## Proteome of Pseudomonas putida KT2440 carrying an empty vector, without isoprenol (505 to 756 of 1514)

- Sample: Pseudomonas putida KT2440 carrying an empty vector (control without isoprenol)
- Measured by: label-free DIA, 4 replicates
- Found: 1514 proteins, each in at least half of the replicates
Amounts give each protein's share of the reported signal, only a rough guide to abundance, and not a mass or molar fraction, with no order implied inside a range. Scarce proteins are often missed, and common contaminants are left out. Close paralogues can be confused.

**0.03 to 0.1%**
- aroC (Chorismate synthase) [Q88LU7]
- mutS (DNA mismatch repair protein MutS) [Q88ME7]
- pcaD (3-oxoadipate enol-lactone hydrolase) [Q88N36]
- phoQ (Histidine kinase) [Q88NM0]
- PP_5311 (Signal transduction protein) [Q88C72]
- ptsP (Phosphoenolpyruvate-protein phosphotransferase PtsP) [Q88CN5]
- rdgC (Recombination-associated protein RdgC) [Q88M72]

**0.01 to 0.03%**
- acdA (Acyl-CoA dehydrogenase) [Q88H69]
- algB (Alginate biosynthesis transcriptional regulatory protein AlgB) [Q88RJ6]
- anr (Transcriptional regulator Anr) [Q88F34]
- argA (Amino-acid acetyltransferase) [P0A0Z9]
- argF (Ornithine carbamoyltransferase) [Q88NX4]
- aroB (3-dehydroquinate synthase) [Q88CV2]
- aruG (Arginine N-succinyltransferase) [Q88EI3]
- cafA (Cytoplasmic axial filament protein) [Q88PB3]
- catA (Catechol 1,2-dioxygenase) [Q88GK8]
- ccoN-2 (Cytochrome c oxidase, cbb3-type, subunit I) [Q88F44]
- ccoP-1 (Cbb3-type cytochrome c oxidase subunit) [Q88F46]
- cheB1 (Protein-glutamate methylesterase/protein-glutamine glutaminase of group 1 operon) [Q88EW5]
- cheZ (Protein phosphatase CheZ) [Q88EW3]
- chrR (Quinone reductase) [Q88FF8]
- cmk (Cytidylate kinase) [Q88M04]
- cmpX (CmpX protein) [Q88L48]
- coaBC (Phosphopantothenoylcysteine decarboxylase/phosphopantothenate--cysteine ligase) [Q88C96]
- cspD (Cold-shock protein CspD) [Q88FS3]
- csrA (Translational regulator CsrA) [Q88G93]
- cysA (Sulfate/thiosulfate import ATP-binding protein CysA) [Q88CL2]
- cysB (Transcriptional regulator CysB) [Q88KG3]
- cysD (Sulfate adenylyltransferase subunit 2) [Q88NA9]
- dapA (4-hydroxy-tetrahydrodipicolinate synthase) [Q88NH2]
- dctA (C4-dicarboxylate transport protein) [Q88NL9]
- ddlB (D-alanine--D-alanine ligase B) [Q88N74]
- der (GTPase Der) [Q88PJ3]
- dnaA (Chromosomal replication initiator protein DnaA) [P0A116]
- dnaB (Replicative DNA helicase) [Q88DF2]
- dnaE (DNA-directed DNA polymerase) [Q88MG5]
- dnaX (DNA polymerase III, gamma and tau subunits) [Q88F30]
- elbB (Enhancing lycopene biosynthesis protein 2) [Q88CG1]
- era (GTPase Era) [Q88MY4]
- fabF (3-oxoacyl-[acyl-carrier-protein] synthase 2) [Q88LL4]
- fbp (Fructose-1,6-bisphosphatase class 1) [Q88CY9]
- fdhE (Protein FdhE homolog) [Q88QJ9]
- ffh (Signal recognition particle protein) [Q88MV7]
- fklB-1 (Peptidyl-prolyl cis-trans isomerase) [Q88Q14]
- fleQ (Transcriptional regulator FleQ) [Q88ET0]
- flgK (Flagellar hook-associated protein FlgK) [Q88ES2]
- flgL (Flagellar hook-associated protein FlgL) [Q88ES3]
- folD2 (Bifunctional protein FolD 2) [Q88KM5]
- ftsK (DNA translocase FtsK) [Q88FS8]
- fur (Transcriptional regulator Fur) [Q88DT9]
- fusB (Elongation factor G 2) [Q88FI4]
- gcd (Glucose dehydrogenase (Pyrroloquinoline-quinone)) [Q88MX4]
- gcvH2 (Glycine cleavage system H protein 2) [Q88CI8]
- gcvP1 (Glycine dehydrogenase (decarboxylating) 1) [Q88P65]
- gcvT (Aminomethyltransferase) [Q88CI7]
- gcvT-1 (Aminomethyltransferase) [Q88P67]
- ggt-2 (Gamma-glutamyltransferase) [Q88E09]
- glgB (1,4-alpha-glucan branching enzyme GlgB) [Q88FN1]
- glgE (Alpha-1,4-glucan:maltose-1-phosphate maltosyltransferase) [Q88FM9]
- glmS (Glutamine--fructose-6-phosphate aminotransferase [isomerizing]) [Q88BX8]
- glnE (Bifunctional glutamine synthetase adenylyltransferase/adenylyl-removing enzyme) [Q88QZ4]
- glpE (Thiosulfate sulfurtransferase GlpE) [Q88QT9]
- glyQ (Glycine--tRNA ligase alpha subunit) [Q88RR8]
- gnd (6-phosphogluconate dehydrogenase) [Q88FP6]
- gpsA (Glycerol-3-phosphate dehydrogenase [NAD(P)+]) [Q88FC9]
- greA (Transcription elongation factor GreA) [Q88DU7]
- hisB (Imidazoleglycerol-phosphate dehydratase) [Q88R45]
- hpd (4-hydroxyphenylpyruvate dioxygenase) [Q88HC7]
- hprA (Glycerate dehydrogenase) [Q88PT6]
- hrpA (ATP-dependent helicase HrpA) [Q88EC0]
- hsdM (Type I restriction-modification system, M subunit) [Q88DS8]
- hslO (33 kDa chaperonin) [Q88R81]
- ibpA (Heat-shock protein IbpA) [Q88LF1]
- ispH (4-hydroxy-3-methylbut-2-enyl diphosphate reductase) [Q88Q89]
- kguK (2-ketogluconate kinase) [Q88HH9]
- ligA (DNA ligase) [Q88F25]
- lpxA (Acyl-[acyl-carrier-protein]--UDP-N-acetylglucosamine O-acyltransferase) [Q88MG8]
- lysA-2 (Diaminopimelate decarboxylase) [Q88CF4]
- malQ (4-alpha-glucanotransferase) [Q88FN7]
- map (Methionine aminopeptidase) [Q88MI1]
- mcpQ (Methyl-accepting chemotaxis protein McpQ) [Q88D09]
- metZ (O-succinylhomoserine sulfhydrylase) [Q88LD4]
- mfd (Transcription-repair-coupling factor) [Q88KZ1]
- mmsA-2 (Methylmalonate semialdehyde dehydrogenase) [Q88E01]
- mnmG (tRNA uridine 5-carboxymethylaminomethyl modification enzyme MnmG) [Q88RW8]
- msbA (ATP-dependent lipid A-core flippase) [Q88D92]
- msrA (Peptide methionine sulfoxide reductase MsrA) [Q88QZ8]
- mupP (N-acetylmuramic acid 6-phosphate phosphatase) [Q88M11]
- murC (UDP-N-acetylmuramate--L-alanine ligase) [Q88N75]
- murE (UDP-N-acetylmuramoyl-L-alanyl-D-glutamate--2,6-diaminopimelate ligase) [Q88N81]
- murF (UDP-N-acetylmuramoyl-tripeptide--D-alanyl-D-alanine ligase) [Q88N80]
- nagZ (Beta-hexosaminidase) [Q88KZ4]
- nspC (Carboxynorspermidine/carboxyspermidine decarboxylase) [Q88IS0]
- nudE (ADP compound hydrolase) [Q88R74]
- ohr (Organic hydroperoxide resistance protein) [Q88LR9]
- oprQ (Outer membrane protein OprE3) [Q88R66]
- panC (Pantothenate synthetase) [Q88DW8]
- petB (Cytochrome b) [Q88N94]
- phaJ1 (Enoyl-CoA hydratase, R-specific) [Q88EB4]
- pheA (Chorismate mutase/prephenate dehydratase) [Q88M06]
- pntB (NAD(P) transhydrogenase subunit beta) [Q88RH4]
- polA (DNA polymerase I) [Q88RK6]
- potF-1 (Putrescine ABC transporter, periplasmic putrescine-binding protein) [Q88CK0]
- ppiA (Peptidyl-prolyl cis-trans isomerase) [Q88EC5]
- PP_0017 (Transcriptional regulator MvaT, P16 subunit, putative) [Q88RW2]
- PP_0085 (DUF883 domain-containing protein) [Q88RP4]
- PP_0111 (Sco1/SenC family protein) [Q88RL8]
- PP_0166 (HlyD family secretion protein) [Q88RG4]
- PP_0167 (Toxin secretion ATP-binding protein) [Q88RG3]
- PP_0188 (Uroporphyrin-III C-methyltransferase, putative) [Q88RE3]
- PP_0227 (Cysteine ABC transporter, periplasmic cysteine-binding protein, putative) [Q88RA6]
- PP_0245 (S1 RNA binding domain protein) [Q88R88]
- PP_0283 (Amino acid ABC transporter, ATP-binding protein) [Q88R51]
- PP_0425 (OsmC family protein) [Q88QR3]
- PP_0490 (Formate dehydrogenase, iron-sulfur subunit) [Q88QK1]
- PP_0541 (Acetyltransferase, GNAT family) [Q88QF3]
- PP_0640 (ATPase AAA-type core domain-containing protein) [Q88Q58]
- PP_0693 (Chromosome partitioning protein ParA) [Q88Q05]
- PP_0750 (Aminopeptidase) [Q88PU8]
- PP_0753 (Lipoprotein, putative) [Q88PU5]
- PP_0759 (Peptidase M48 domain-containing protein) [Q88PT9]
- PP_0763 (Medium-chain-fatty-acid CoA ligase) [Q88PT5]
- PP_0803 (Protein secretion ABC efflux system, membrane fusion protein) [Q88PP5]
- PP_0837 (Regulator of flagellation) [Q88PL3]
- PP_0852 (Transcriptional regulator, Cro/CI family) [Q88PJ8]
- PP_0864 (Ornithine decarboxylase, putative) [Q88PI6]
- PP_0870 (Glycine betaine/carnitine/choline ABC transporter, periplasmic binding protein, putative) [Q88PI0]
- PP_0909 (Imelysin-like domain-containing protein) [Q88PE1]
- PP_0949 (Nucleotide-binding protein PP_0949) [Q88PA1]
- PP_0957 (Arabinose 5-phosphate isomerase) [Q88P95]
- PP_0973 (Nucleoid-associated protein PP_0973) [Q88P80]
- PP_1060 (Glutamate synthase, large subunit, putative) [Q88NZ3]
- PP_1081 (Glutaredoxin) [Q88NX2]
- PP_1098 (ATP-binding protein, Mrp/Nbp35 family) [Q88NV6]
- PP_1113 (Pyridoxal-phosphate dependent enzyme family protein) [Q88NU1]
- PP_1131 (Outer membrane lipoprotein, putative) [Q88NS3]
- PP_1134 (FAD-dependent protein C-terminal domain-containing protein) [Q88NS1]
- PP_1214 (Probable transcriptional regulatory protein PP_1214) [Q88NJ3]
- PP_1230 (DUF945 domain-containing protein) [Q88NH9]
- PP_1245 (SH3b domain-containing protein) [Q88NG4]
- PP_1261 (D-isomer specific 2-hydroxyacid dehydrogenase family protein) [Q88NF1]
- PP_1291 (PhoH family protein) [Q88NC1]
- PP_1309 (Z-ring associated protein G) [Q88NA3]
- PP_1314 (Oxidoreductase, aldo/keto reductase family) [Q88N98]
- PP_1347 (Glutathione S-transferase family protein) [Q88N68]
- PP_1352 (Nucleotide-binding protein PP_1352) [P59560]
- PP_1389 (Oxaloacetate decarboxylase) [Q88N27]
- PP_1423 (tRNA-modifying protein YgfZ) [Q88MZ5]
- PP_1518 (DUF4197 domain-containing protein) [Q88MQ2]
- PP_1616 (D-isomer specific 2-hydroxyacid dehydrogenase family protein) [Q88MF5]
- PP_1646 (Thioredoxin, putative) [Q88MC7]
- PP_1752 (Polyphosphate kinase-2-related domain-containing protein) [Q88M23]
- PP_1756 (DUF2059 domain-containing protein) [Q88M19]
- PP_1780 (Mannosyltransferase, putative) [Q88LZ6]
- PP_1790 (Acylneuraminate cytidylyltransferase, putative) [Q88LY6]
- PP_1876 (ATP/GTP-binding protein of the AAA+ family) [Q88LQ3]
- PP_1895 (ABC transporter, ATP-binding protein) [Q88LN4]
- PP_1910 (Large ribosomal RNA subunit accumulation protein YceD) [Q88LM0]
- PP_2099 (DUF469 domain-containing protein) [Q88L36]
- PP_2121 (Lipoprotein, putative) [Q88L16]
- PP_2131 (ABC transporter, ATP-binding protein) [Q88L06]
- PP_2132 (Universal stress protein) [Q88L05]
- PP_2152 (Glycerophosphoryl diester phosphodiesterase, putative) [Q88KY7]
- PP_2238 (Peptidase, M24 family protein) [Q88KQ2]
- PP_2310 (Methyl-accepting chemotaxis transducer) [Q88KI0]
- PP_2370 (DUF934 domain-containing protein) [Q88KC0]
- PP_2396 (DUF4174 domain-containing protein) [Q88K95]
- PP_2432 (Oxygen-insensitive NAD(P)H nitroreductase) [Q88K59]
- PP_2442 (UPF0502 protein PP_2442) [Q88K50]
- PP_2867 (Pyridine nucleotide-disulphide oxidoreductase family protein) [Q88IY2]
- PP_2933 (Glutathione S-transferase family protein) [Q88IR6]
- PP_2947 (Transcriptional regulator MvaT, P16 subunit, putative) [Q88IQ2]
- PP_3090 (OmpA domain protein) [Q88IA9]
- PP_3092 (Type IV / VI secretion system DotU domain-containing protein) [Q88IA7]
- PP_3094 (Type VI secretion system lipoprotein TssJ) [Q88IA5]
- PP_3107 (DUF1795 domain-containing protein) [Q88I92]
- PP_3145 (DUF3313 domain-containing protein) [Q88I56]
- PP_3680 (OLD protein-like TOPRIM domain-containing protein) [Q88GP0]
- PP_3691 (DNA helicase-related protein) [Q88GN0]
- PP_3720 (NAD(P)H quinone oxidoreductase, putative) [Q88GK1]
- PP_3742 (Glutathione S-transferase family protein) [Q88GI1]
- PP_3954 (Periplasmic binding protein, putative) [Q88FX3]
- PP_3988 (ATP-binding protein) [Q88FU4]
- PP_4059 (Trehalose synthase, putative) [Q88FN0]
- PP_4067 (Acetyl-CoA carboxylase, biotin carboxylase, putative) [Q88FM2]
- PP_4260 (FixH family protein) [Q88F39]
- PP_4283 (Transcriptional regulator, GntR family) [Q88F16]
- PP_4315 (Phenazine biosynthesis protein, PhzF family) [Q88EY5]
- PP_4499 (Sua5/YciO/YrdC/YwlC family protein) [Q88EG5]
- PP_4506 (Nitroreductase family protein) [Q88EF9]
- PP_4570 (Aspartyl/asparaginy/proline hydroxylase domain-containing protein) [Q88E96]
- PP_4573 (ATPase, AAA family) [Q88E93]
- PP_4620 (Fumarylacetoacetase) [Q88E48]
- PP_4704 (DUF748 domain-containing protein) [Q88DW4]
- PP_4720 (RNA binding protein) [Q88DU9]
- PP_4760 (Alcohol dehydrogenase, zinc-containing) [Q88DR3]
- PP_4856 (Bacterioferritin, putative) [Q88DG9]
- PP_4862 (Oxidoreductase, short chain dehydrogenase/reductase family) [Q88DG3]
- PP_4881 (Iron ABC transporter, periplasmic iron-binding protein, putative) [Q88DE5]
- PP_4911 (ABC-type transport auxiliary lipoprotein component domain-containing protein) [Q88DB6]
- PP_4937 (Toluene tolerance protein) [Q88D90]
- PP_4966 (Transcriptional regulator, ArsR family) [Q88D61]
- PP_4981 (UPF0312 protein PP_4981) [Q88D47]
- PP_5153 (Fumarylacetoacetate hydrolase family protein) [Q88CM7]
- PP_5156 (DUF4399 domain-containing protein) [Q88CM4]
- PP_5184 (Glutamine synthetase, putative) [Q88CJ6]
- PP_5187 (Thiamine triphosphatase) [Q88CJ4]
- PP_5206 (Membrane fusion protein) [Q88CH5]
- PP_5258 (Aldehyde dehydrogenase family protein) [Q88CC3]
- PP_5295 (YicC family protein) [Q88C88]
- PP_5304 (Lipoprotein, putative) [Q88C79]
- PP_5309 (Transcriptional regulator, LysR family) [Q88C74]
- PP_5353 (Tim44-like domain-containing protein) [Q88C30]
- pqqC (Pyrroloquinoline-quinone synthase) [Q88QV6]
- proC-2 (Pyrroline-5-carboxylate reductase) [Q88CT5]
- prpB (2-methylisocitrate lyase) [Q88KF6]
- pta (Phosphate acetyltransferase) [Q88PS4]
- ptxS (HTH-type transcriptional regulator PtxS) [Q88HH7]
- purD (Phosphoribosylamine--glycine ligase) [Q88DK2]
- purK (N5-carboxyaminoimidazole ribonucleotide synthase) [Q88C48]
- purT (Formate-dependent phosphoribosylglycinamide formyltransferase) [Q88MW1]
- purU-2 (Formyltetrahydrofolate deformylase) [Q88N49]
- pyrE (Orotate phosphoribosyltransferase) [Q88C92]
- pyrF (Orotidine 5'-phosphate decarboxylase) [Q88LW2]
- rbfA (Ribosome-binding factor A) [Q88DV8]
- rhdA-2 (Sulfurtransferase) [Q88DC0]
- rimP (Ribosome maturation factor RimP) [Q88DV5]
- rmlC (dTDP-4-dehydrorhamnose 3,5-epimerase) [Q88LZ4]
- rmlD (dTDP-4-dehydrorhamnose reductase) [Q88LZ2]
- rpmE (Large ribosomal subunit protein bL31) [Q88CU3]
- rpsT (Small ribosomal subunit protein bS20) [Q88Q95]
- secF (Protein-export membrane protein SecF) [Q88PL4]
- selA (L-seryl-tRNA(Sec) selenium transferase) [Q88QJ8]
- spoT (Guanosine-3',5'-bis(Diphosphate) 3'-pyrophosphohydrolase) [Q88C81]
- ssb (Single-stranded DNA-binding protein) [Q88QK5]
- sthA (Soluble pyridine nucleotide transhydrogenase) [Q88KY8]
- suhB (Extragenic suppressor protein SuhB) [Q88PL2]
- tal (Transaldolase) [Q88KX1]
- tgt (Queuine tRNA-ribosyltransferase) [Q88PL7]
- thiG (Thiazole synthase) [Q88CS6]
- tldD (TldD protein) [Q88PB0]
- trkA (Potassium uptake protein TrkA) [Q88RR4]
- trpS (Tryptophan--tRNA ligase) [Q88NA1]
- trx-1 (Thioredoxin) [Q88QI2]
- ttg2A (Toluene tolerance ABC efflux transporter, ATP-binding protein) [Q88P94]
- ttgA (Probable efflux pump periplasmic linker TtgA) [Q88N30]
- ubiE (Ubiquinone/menaquinone biosynthesis C-methyltransferase UbiE) [Q88D17]
- uvrB (UvrABC system protein B) [Q88LF9]
- uvrD (DNA helicase) [Q88C31]
- xanA (Phosphomannomutase) [Q88LZ9]
- xpt (Xanthine phosphoribosyltransferase) [Q88CB6]
- ycgR (Flagellar brake protein YcgR) [Q88EQ6]